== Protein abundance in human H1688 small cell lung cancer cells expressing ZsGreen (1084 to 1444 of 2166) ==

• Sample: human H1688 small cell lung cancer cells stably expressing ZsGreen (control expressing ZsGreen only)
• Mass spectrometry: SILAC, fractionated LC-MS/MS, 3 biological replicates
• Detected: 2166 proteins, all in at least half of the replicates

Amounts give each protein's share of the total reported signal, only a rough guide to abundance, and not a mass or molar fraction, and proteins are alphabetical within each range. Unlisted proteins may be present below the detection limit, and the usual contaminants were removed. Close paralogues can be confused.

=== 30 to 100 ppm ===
• AASDHPPT
• ABCF2
• ACTL6A
• ADK
• ADRM1
• AK1
• AK6
• AKR1A1
• ALDH9A1
• ANLN
• ANXA7
• AP3B1
• APEH
• API5
• APMAP
• ARPC4
• AUP1
• B2M
• BAG2
• BAZ1B
• BCAP29
• BID
• BLVRA
• BOP1
• BYSL
• BZW2
• C11orf54
• CAPN1
• CARS1
• CAV2
• CCDC124
• CCDC86
• CDC42
• CDC5L
• CELF1
• COPS4
• COX5B
• CPOX
• CPSF3
• CRK
• CRKL
• CRYZ
• CSDE1
• CSNK2A2
• CSRP1
• CUL3
• CUTA
• CYFIP1
• DDX18
• DDX42
• DNAJA2
• DNAJB11
• DNAJC8
• DNMT1
• DPP3
• EBNA1BP2
• EEA1
• EIF2A
• ERAP1
• EXOSC2
• EXOSC6
• FAH
• FAM120A
• FAM9C
• FBLL1
• FDFT1
• FIP1L1
• FLII
• GATAD2B
• GIPC1
• GLS
• GNPDA1
• GNS
• GON7
• GRSF1
• GRWD1
• GSR
• H2AC21
• HACD3
• HEATR1
• HMGB3
• HMGCS1
• HMGN1
• HSBP1
• HSD17B12
• IDH3A
• IGBP1
• KIF2A
• KPNA6/KPNA5/KPNA1
• LAGE3
• LAMP1
• LAMP2
• LLPH
• LSM14A
• LSM3
• MAGEA10
• METAP1
• MLEC
• MRPS23
• MTREX
• MVD
• MXRA7
• MYBBP1A
• MYG1
• MYO1C
• NAA50
• NDUFA13
• NDUFA5
• NDUFB1
• NDUFS3
• NDUFS8
• NDUFV1
• NELFE
• NOP16
• NOSIP
• NPLOC4
• NT5DC1
• NUDT19
• NUP133
• NUP153
• NUP205
• NUP43
• OAT
• OGA
• OXSR1
• PAPSS2
• PDCD6
• PDXK
• PFDN1
• PHF6
• PIN4
• PLD3
• PMPCA
• POLDIP3
• POLR2H
• PPA2
• PPM1G
• PPME1
• PPP1CB
• PPP1R12A
• PQBP1
• PRPF31
• PRPF40A
• PSIP1
• PSMD14
• PSME2
• PTCD3
• RAD21
• RANBP3
• RAP2B/RAP2A
• RBM12
• REEP5
• RELA
• RGS10
• RPA3
• RRP12
• RRP9
• RTN3
• RTTN
• SACM1L
• SARS1
• SCAMP3
• SCD
• SCP2
• SEC13
• SEC23A
• SEC23IP
• SF3B5
• SLK
• SMAP
• SMC3
• SMC4
• SMG9
• SNW1
• SNX1
• SORD
• SPATS2
• SPCS2
• SREK1
• SRP54
• SRP68
• SRP72
• SRSF10
• SRSF11
• SSR1
• STAU1
• STOM
• SUCLA2
• SUCLG1
• SUCLG2
• SUMO1/SUMO1P1
• TACC3
• TCERG1
• TDRD12
• TECR
• TES
• TFAM
• TIA1
• TIAL1
• TIMM44
• TIPRL
• TM9SF3
• TMEM70
• TMOD3
• TMX3
• TOMM34
• TOP2A
• TRIP10
• TRMT1
• TSR1
• TTC1
• TXNDC12
• TXNRD2
• UBQLN2
• UBR4
• UBTF
• UBXN4
• UMPS
• UQCRH
• USP10
• UTP3
• VCPIP1
• VRK1
• WDR12
• WDR36
• YAF2
• ZC3H18
• ZMPSTE24
• ZNF207

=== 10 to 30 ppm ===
• ACADM
• ACADVL
• ACOT1/ACOT2
• ACOT13
• ACOT9
• ACSL4
• ADGRE5
• AP2M1
• ARHGAP1
• ATP5MG
• ATP6V1E1
• BAG3
• BAIAP2L1
• BAZ1A
• BCL2L2/PABPN1
• C11orf98
• CBX1
• CEBPZ
• CFL2
• CHCHD4
• CIAO2B
• CIRBP
• CKS1B
• CLNS1A
• CNDP2
• COPS6
• CPSF1
• CTNNA1
• CYRIB
• DCPS
• DDX27
• DHCR24
• DHX16
• DHX30
• DRG1
• DYNC1LI2
• DYNLT1
• ENSA
• EXOSC7
• FAM162A
• FAM98B
• GEMIN5
• GFPT1
• GGH
• GLG1
• GLOD4
• GNL1
• GNL2
• GNL3
• GTF2F1
• HGS
• HLA-B
• HP1BP3
• HPDL
• I1SRC5 – UBE2L3/KRAS fusion protein
• IARS2
• IPO8
• KRI1
• LUC7L
• LUC7L3
• MCFD2
• MPDU1
• MRE11
• MRPS18B
• MSH2
• MYDGF
• NDUFA8
• NDUFB10
• NLE1
• NMT1
• NOC3L
• NPM3
• NT5C2
• NUCB1
• NUDT1
• NUP214
• NUP50
• NUP85
• OSBPL8
• PDCL3
• PDLIM1
• PFKL
• PGM1
• PGRMC2
• PLAA
• PLAUR
• PM20D2
• POLR2A
• PPIH
• PPP1R18
• PPP2R5D
• PRP4K
• PRPF4
• PRRC2A
• PSMD8
• PSPH
• PTPN1
• RAB29/RAB38
• RAD50
• RALA
• RBMS1
• RNPEP
• RRP1
• SART3
• SDHB
• SEC23B
• SEC61B
• SEH1L
• SH3KBP1
• SLC16A1
• SLC25A13
• SLC2A1
• SMARCC2
• SMARCD1
• SNRPG/SNRPGP15
• SPTLC1
• SRA1
• SRPRA
• SUMF2
• TGFB1
• TMCO1
• TOR1AIP1
• TRA2A
• TXNDC17
• U2SURP
• UFD1
• UFM1
• USP39
• VBP1
• WTAP
• XRN2
• ZC3H14